**Hypoxia up-regulated protein 1 (APZ42_030618) in Daphnia magna [A0A164NPF6]**

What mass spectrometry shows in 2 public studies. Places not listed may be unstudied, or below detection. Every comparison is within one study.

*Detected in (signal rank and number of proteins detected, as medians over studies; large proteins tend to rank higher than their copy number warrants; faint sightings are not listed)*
- whole organism; #380 of 2300 (1 study)
- gut; #790 of 5000 (1 study)
- whole body; #810 of 4400 (1 study)